# PE 20:4_18:1

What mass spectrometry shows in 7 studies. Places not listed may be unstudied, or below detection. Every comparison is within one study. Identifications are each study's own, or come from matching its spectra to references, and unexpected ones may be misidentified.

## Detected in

CD8+ T cells (Mus musculus)	2 studies
blood plasma (Homo sapiens)	1 study
cerebrospinal fluid (Homo sapiens)	1 study
U2OS cells (Homo sapiens)	1 study
blood serum (Mus musculus)	1 study
blood plasma (Rattus norvegicus)	1 study

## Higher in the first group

activated OT-I CD8+ T cells from mice expanded in culture | phosphoethanolamine (1 day) vs control medium | 1.7x (n=5)
activated OT-I CD8+ T cells from mice expanded in culture | phosphoethanolamine (3 days) vs control medium | 1.5x (n=5)

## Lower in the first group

human U2OS osteosarcoma cells expressing Dmr-PERK | dimerizer (24 h) vs untreated | 1.8x (n=3)